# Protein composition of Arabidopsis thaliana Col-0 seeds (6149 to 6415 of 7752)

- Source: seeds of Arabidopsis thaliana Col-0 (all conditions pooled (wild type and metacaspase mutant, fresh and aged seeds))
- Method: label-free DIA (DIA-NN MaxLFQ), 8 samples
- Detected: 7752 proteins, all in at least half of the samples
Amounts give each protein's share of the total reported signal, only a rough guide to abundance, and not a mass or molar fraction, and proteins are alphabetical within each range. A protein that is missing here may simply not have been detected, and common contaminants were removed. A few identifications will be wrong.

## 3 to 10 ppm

| gene | name |
| --- | --- |
| ABCG36 | ABC transporter G family member 36 |
| ABCI10 | ABC transporter I family member 10 |
| AERO1 | Endoplasmic reticulum oxidoreductin-1 |
| AHL8 | AT-hook motif nuclear-localized protein 8 |
| ALA3 | Phospholipid-transporting ATPase 3 |
| ALA7 | Probable phospholipid-transporting ATPase 7 |
| ALG12 | Dol-P-Man:Man(7)GlcNAc(2)-PP-Dol alpha-1,6-mannosyltransferase |
| APC1 | Calcium-dependent mitochondrial ATP-magnesium/phosphate carrier protein 1 |
| APC8 | Anaphase-promoting complex subunit 8 |
| ARP3 | Actin-related protein 3 |
| At1g01770 | Propionyl-CoA carboxylase |
| At1g01930 | F22M8.6 protein |
| At1g02150 | Pentatricopeptide repeat-containing protein At1g02150 |
| At1g05840 | Eukaryotic aspartyl protease family protein |
| At1g05960 | ARM repeat superfamily protein |
| At1g08040 | Trimethylguanosine synthase (DUF707) |
| At1g08530 | Chitinase-like protein |
| At1g09510 | At1g09510 |
| At1g12760 | E3 ubiquitin-protein ligase At1g12760 |
| At1g12850 | At1g12850/F13K23_8 |
| At1g21780 | BTB/POZ domain-containing protein At1g21780 |
| At1g23935 | Apoptosis inhibitory protein |
| At1g26170 | ARM repeat superfamily protein |
| At1g27190 | Probable inactive receptor kinase At1g27190 |
| At1g30300 | At1g30300 |
| At1g30680 | Twinkle homolog protein, chloroplastic/mitochondrial |
| At1g34630 | Transmembrane protein |
| At1g52740 | Probable histone H2A variant 3 |
| At1g53430 | Probable LRR receptor-like serine/threonine-protein kinase At1g53430 |
| At1g58060 | DExH-box ATP-dependent RNA helicase DExH7, chloroplastic |
| At1g61690 | At1g61690 |
| At1g62305 | At1g62305 |
| At1g68410 | Probable protein phosphatase 2C 15 |
| At1g72640 | NAD(P)-binding Rossmann-fold superfamily protein |
| At1g73620 | Pathogenesis-related thaumatin superfamily protein |
| At1g75670 | DNA-directed RNA polymerase subunit |
| At1g78820 | EP1-like glycoprotein 1 |
| At2g05230 | At2g05250/F5G3.15 |
| At2g15240 | At2g15240/F15A23.2 |
| At2g15560 | At2g15560 |
| At2g16760 | Calcium-dependent phosphotriesterase superfamily protein |
| At2g21510 | DNAJ heat shock N-terminal domain-containing protein |
| At2g25740 | Protein cereblon |
| At2g31740 | S-adenosyl-L-methionine-dependent methyltransferases superfamily protein |
| At2g32040 | Folate-biopterin transporter 1, chloroplastic |
| At2g32910 | DCD (Development and Cell Death) domain protein |
| At2g34810 | Berberine bridge enzyme-like 16 |
| At2g35810 | Ureidoglycolate hydrolase |
| At2g38580 | Mitochondrial ATP synthase D chain-related protein |
| At2g41600 | Mitochondrial glycoprotein family protein |
| At2g44540 | Endoglucanase 12 |
| At3g04500 | Putative RRM-containing protein |
| At3g06170 | At3g06170 |
| At3g06320 | 50S ribosomal protein L33, chloroplastic |
| At3g08930 | LIMR family protein At3g08930 |
| At3g12760 | Defective in cullin neddylation protein |
| At3g13150 | Pentatricopeptide repeat-containing protein At3g13150 |
| At3g14910 | At3g14910 |
| At3g17350 | non-specific serine/threonine protein kinase |
| At3g20650 | mRNA cap guanine-N(7) methyltransferase 1 |
| At3g21540 | Transducin family protein / WD-40 repeat family protein |
| At3g23310 | non-specific serine/threonine protein kinase |
| At3g26760 | Alcohol dehydrogenase-like protein |
| At3g28790 | Transmembrane protein, putative (DUF1216) |
| At3g51580 | Transmembrane protein |
| At3g52155 | Uncharacterized protein At3g52155, chloroplastic |
| At3g58630 | Sequence-specific DNA binding transcription factor |
| At3g60150 | NADH dehydrogenase [ubiquinone] 1 alpha subcomplex assembly factor 3 |
| At3g60930 | Uncharacterized protein At3g60930, chloroplastic |
| At4g04614 | At4g04614 |
| At4g04760 | Sugar transporter ERD6-like 15 |
| At4g10000 | Thioredoxin family protein |
| At4g12980 | Cytochrome b561 and DOMON domain-containing protein At4g12980 |
| At4g18440 | Adenylosuccinate lyase |
| At4g24880 | Snurportin-1 |
| At4g26480 | KH domain-containing protein At4g26480 |
| At4g28020 | tRNA-thr(GGU) m(6)t(6)A37 methyltransferase |
| At4g28450 | DDB1- and CUL4-associated factor 13 |
| At4g38040 | AT4G38040 protein |
| At5g01710 | Methyltransferase |
| At5g10060 | At5g10060 |
| At5g10370 | ATP-dependent RNA helicase DEAH12, chloroplastic |
| At5g12320 | Ankyrin repeat family protein |
| At5g16730 | WEB family protein At5g16730, chloroplastic |
| At5g19300 | At5g19300 |
| At5g23390 | AT5g23390/T32G24_2 |
| At5g24165 | At5g24165 |
| At5g26610 | At5g26610 |
| At5g26734 | AT5G26740 protein |
| At5g27730 | Heparan-alpha-glucosaminide N-acetyltransferase-like protein (DUF1624) |
| At5g30490 | At5g30145 |
| At5g37710 | Alpha/beta-Hydrolases superfamily protein |
| At5g47090 | AT5g47090/K14A3_4 |
| At5g49540 | ER membrane protein complex subunit 6 |
| At5g53310 | AT5g53310/K19E1_11 |
| At5g64460 | Phosphoglycerate mutase-like protein 1 |
| At5g65240 | Probable LRR receptor-like serine/threonine-protein kinase At5g65240 |
| At5g65910 | BSD domain-containing protein |
| ATG14B | DNA-directed RNA polymerase II protein |
| ATG5 | Autophagy protein 5 |
| ATG8E | Autophagy-related protein 8e |
| ATJ1 | Chaperone protein dnaJ 1, mitochondrial |
| AVT6B | Amino acid transporter AVT6B |
| B'ETA | Serine/threonine protein phosphatase 2A 59 kDa regulatory subunit B' eta isoform |
| BET12 | Bet1-like SNARE 1-2 |
| BGAL5 | Beta-galactosidase 5 |
| BHLH3 | Transcription factor bHLH3 |
| BIM2 | Transcription factor BIM2 |
| BIO2 | Biotin synthase, mitochondrial |
| BOLA4 | Protein BOLA4, chloroplastic/mitochondrial |
| BUG22 | AT3g12300/F28J15_117 |
| CAMTA3 | Calmodulin-binding transcription activator 3 |
| CAMTA6 | Calmodulin-binding transcription activator 6 |
| CB5-A | Cytochrome b5 isoform A |
| CDKD-2 | Cyclin-dependent kinase D-2 |
| CDKE-1 | Cyclin-dependent kinase E-1 |
| CESA1 | Cellulose synthase A catalytic subunit 1 [UDP-forming] |
| CHI3 | Probable chalcone--flavanone isomerase 3 |
| CID6 | Polyadenylate-binding protein-interacting protein 6 |
| CIPK24 | CBL-interacting serine/threonine-protein kinase 24 |
| CP33C | RNA-binding (RRM/RBD/RNP motifs) family protein |
| CPL1 | RNA polymerase II C-terminal domain phosphatase-like 1 |
| CRY2 | Cryptochrome-2 |
| CYCL1-1 | Cyclin-L1-1 |
| CYP71A22 | Cytochrome P450 71A22 |
| DGK5 | Diacylglycerol kinase 5 |
| DL4565C | AT4g17070/dl4565c |
| dl4930w | SNARE associated Golgi protein family |
| DPBF4 | ABSCISIC ACID-INSENSITIVE 5-like protein 3 |
| DTX18 | Protein DETOXIFICATION 18 |
| DUF179 | Uncharacterized protein |
| ECA4 | Calcium-transporting ATPase 4, endoplasmic reticulum-type |
| ECT10 | YTH domain-containing family protein |
| ECT11 | YTH domain-containing family protein |
| ECT8 | YTH domain-containing family protein |
| EMB2771 | Anaphase-promoting complex subunit 1 |
| ENODL4 | Early nodulin-like protein 4 |
| ENT6/ENT3 | Equilibrative nucleotide transporter 6 |
| F19C24.19 | At1g51580 |
| F9D16.290 | Pectin lyase-like superfamily protein |
| FAB1A | 1-phosphatidylinositol-3-phosphate 5-kinase FAB1A |
| FEX | Camphor resistance CrcB family protein |
| FIPS5 | FIP1[V]-like protein |
| FRS3 | Protein FAR1-RELATED SEQUENCE 3 |
| GALS3 | Galactan beta-1,4-galactosyltransferase GALS3 |
| GBPL2 | Guanylate-binding family protein |
| GDPDL5 | Glycerophosphodiester phosphodiesterase GDPDL5 |
| GGP3 | Gamma-glutamyl peptidase 3 |
| GNK | N-acetyl-D-glucosamine kinase |
| GPP1 | (DL)-glycerol-3-phosphatase 1, mitochondrial |
| GRH1 | GRR1-like protein 1 |
| GRIK1 | Serine/threonine-protein kinase GRIK1 |
| HCF164 | Thioredoxin-like protein HCF164, chloroplastic |
| HINT4 | Bifunctional adenosine 5'-phosphosulfate phosphorylase/adenylylsulfatase HINT4 |
| HIPP34 | Heavy metal-associated isoprenylated plant protein 34 |
| ICP55 | Intermediate cleaving peptidase 55, mitochondrial |
| IPK2a | Inositol polyphosphate multikinase alpha |
| ISI1 | Binding protein |
| JMJ18 | Lysine-specific demethylase JMJ18 |
| LA2 | La protein 2 |
| LAP3 | Leucine aminopeptidase 3, chloroplastic |
| LARP6B | La-related protein 6B |
| LECRK71 | L-type lectin-domain containing receptor kinase VII.1 |
| LECRKS1 | L-type lectin-domain containing receptor kinase S.1 |
| LOT1 | Protein LOWER TEMPERATURE 1 |
| LPCAT1 | Lysophospholipid acyltransferase 1 |
| LPPG | Lipid phosphate phosphatase gamma |
| LSM8 | Sm-like protein LSM8 |
| MAD1 | Mitotic spindle checkpoint protein MAD1 |
| MAGL15 | Alpha/beta-Hydrolases superfamily protein |
| MAGL5 | Alpha/beta-Hydrolases superfamily protein |
| MAIN | Protein MAINTENANCE OF MERISTEMS |
| MDC12.2 | Sec14p-like phosphatidylinositol transfer family protein |
| MED25 | Mediator of RNA polymerase II transcription subunit 25 |
| MEKK1 | Mitogen-activated protein kinase kinase kinase 1 |
| MFDR | NADPH:adrenodoxin oxidoreductase, mitochondrial |
| MHF15.4 | Polyketide cyclase/dehydrase/lipid transport superfamily protein |
| MHJ24.7 | At5g64090 |
| MJC20.4 | GTPase activator protein of Rab-like small GTPases-like protein |
| MJC20.6 | At5g41960 |
| MKP11.6 | Transmembrane protein, putative (DUF1218) |
| MLP28 | MLP-like protein 28 |
| MNC6.19 | ABC transporter A family protein |
| MNU2 | Emb|CAB71880.1 |
| MO3 | Monooxygenase 3 |
| MORF3 | Multiple organellar RNA editing factor 3, mitochondrial |
| MORF6 | Multiple organellar RNA editing factor 6, mitochondrial |
| MTA | N(6)-adenosine-methyltransferase MT-A70-like |
| MTERF32 | At1g62120 |
| MTERF33 | Mitochondrial transcription termination factor family protein |
| MWD22.9 | Gb|AAD46013.1 |
| MZB10.1 | Mitochondrial inner membrane protease subunit 2 |
| NADK1 | NAD(H) kinase 1 |
| NAPRT2 | Nicotinate phosphoribosyltransferase 2 |
| NLE1 | Notchless protein homolog |
| NRT3.1 | High-affinity nitrate transporter 3.1 |
| NTP6 | PAP/OAS1 substrate-binding domain superfamily |
| NUDT7 | Nudix hydrolase 7 |
| O3L3 | Protein OXIDATIVE STRESS 3 LIKE 3 |
| OEP24A | Outer envelope pore protein 24A, chloroplastic |
| OEP40 | Uncharacterized protein At3g57990 |
| OHP2 | Light-harvesting complex-like protein OHP2, chloroplastic |
| ORP3A | Oxysterol-binding protein-related protein 3A |
| OSB4 | Protein OSB4, chloroplastic |
| OXA1L | Mitochondrial inner membrane protein OXA1-like |
| PAP15 | Purple acid phosphatase 15 |
| PAP27 | Probable inactive purple acid phosphatase 27 |
| PAT13 | Probable protein S-acyltransferase 13 |
| PCO1 | Plant cysteine oxidase 1 |
| PDE318 | P-loop containing nucleoside triphosphate hydrolases superfamily protein |
| PDF1B | Peptide deformylase 1B, chloroplastic/mitochondrial |
| PMR5 | Protein PMR5 |
| POLA2 | DNA polymerase alpha subunit B |
| PPK2 | non-specific serine/threonine protein kinase |
| PRP40B | Pre-mRNA-processing protein 40B |
| PRS1 | Ribose-phosphate pyrophosphokinase 1, chloroplastic |
| PSA3 | Photosystem I assembly factor PSA3, chloroplastic |
| PTB | Polypyrimidine tract-binding protein homolog 1 |
| PTST | Protein PTST homolog 3, chloroplastic |
| PUB38 | U-box domain-containing protein 38 |
| PUF2 | Paramyosin |
| PVA22 | Vesicle-associated protein 2-2 |
| PYL1 | Abscisic acid receptor PYL1 |
| RABA2D | Ras-related protein RABA2d |
| RABG3B | Ras-related protein RABG3b |
| RBL | Protein REBELOTE |
| RBP1 | RNA-binding protein 1 |
| RH26 | DEAD-box ATP-dependent RNA helicase 26 |
| RH27 | DEAD-box ATP-dependent RNA helicase 27 |
| RHM3 | Trifunctional UDP-glucose 4,6-dehydratase/UDP-4-keto-6-deoxy-D-glucose 3,5-epimerase/UDP-4-keto-L-rhamnose-reductase RHM3 |
| RMD5 | Protein RMD5 homolog |
| RPL21E | Large ribosomal subunit protein eL21x/eL21w |
| RPP0A | Large ribosomal subunit protein uL10z |
| RTNLB11 | Reticulon-like protein B11 |
| SAG18 | Senescence associated gene 18 |
| SBT6.1 | Subtilisin-like protease SBT6.1 |
| SCL14 | Scarecrow-like protein 14 |
| SEOA | Protein SIEVE ELEMENT OCCLUSION A |
| SHM7 | Serine hydroxymethyltransferase 7 |
| SPY | Probable UDP-N-acetylglucosamine--peptide N-acetylglucosaminyltransferase SPINDLY |
| SQE3 | Squalene epoxidase 3 |
| SUVR2 | Probable inactive histone-lysine N-methyltransferase SUVR2 |
| SWA2 | Protein SLOW WALKER 2 |
| TAF14B | Transcription initiation factor TFIID subunit 14b |
| TAF2 | Transcription initiation factor TFIID subunit 2 |
| TBL37 | Protein trichome birefringence-like 37 |
| TERC | Thylakoid membrane protein TERC, chloroplastic |
| TET3 | Tetraspanin-3 |
| TGA5 | Transcription factor TGA5 |
| THAL | Protein THALLO |
| THO3 | THO complex subunit 3 |
| THO5B | THO complex subunit 5B |
| TIC | Protein TIME FOR COFFEE |
| TIM22-4/TIM22-1 | Mitochondrial import inner membrane translocase subunit TIM22-4 |
| TOPP4 | Serine/threonine-protein phosphatase PP1 isozyme 4 |
| TPS8 | Probable alpha,alpha-trehalose-phosphate synthase [UDP-forming] 8 |
| TRME | At1g78010 |
| TRO | Protein TRAUCO |
| TSC10A | 3-dehydrosphinganine reductase TSC10A |
| TUBB8 | Tubulin beta-8 chain |
| UGT71B1 | UDP-glycosyltransferase 71B1 |
| UGT72E1 | UDP-glycosyltransferase 72E1 |
| UGT76C4 | UDP-glycosyltransferase 76C4 |
| UGT85A1 | UDP-glycosyltransferase 85A1 |
| VPS37-1 | Vacuolar protein-sorting-associated protein 37 homolog 1 |
| XTH4 | Xyloglucan endotransglucosylase/hydrolase protein 4 |
| ycf4 | Photosystem I assembly protein Ycf4 |